hdgfl2, Hepatoma-derived growth factor-related protein 2 in Danio rerio

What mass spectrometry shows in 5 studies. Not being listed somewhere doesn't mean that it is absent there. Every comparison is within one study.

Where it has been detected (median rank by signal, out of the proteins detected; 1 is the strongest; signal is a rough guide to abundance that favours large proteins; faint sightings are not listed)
larval trunk — no. 2300 of 5700 (1 study)
larva — no. 2700 of 6000 (1 study)
embryo — no. 3100 of 5700 (2 studies, 2600 to 3700)
liver — no. 3500 of 5200 (1 study)